== SCO2394 – Secreted protein in Streptomyces coelicolor ==

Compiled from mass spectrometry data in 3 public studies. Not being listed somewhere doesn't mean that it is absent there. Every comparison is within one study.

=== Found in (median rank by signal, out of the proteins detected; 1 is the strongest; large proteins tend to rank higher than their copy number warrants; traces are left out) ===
• cultured cells: #990 of 1900 (2 studies, 960 to 1000)

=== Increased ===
• strain 2H1I vs wild type [Streptomyces coelicolor colonies grown on SFM agar]: 2.3× (n=3)
• strain 8H1B vs wild type [Streptomyces coelicolor colonies grown on SFM agar]: 2.9× (n=3)
• strain 9H1A vs wild type [Streptomyces coelicolor colonies grown on SFM agar]: 2.9× (n=3)
• strain 9H1B vs wild type [Streptomyces coelicolor colonies grown on SFM agar]: 2.9× (n=3)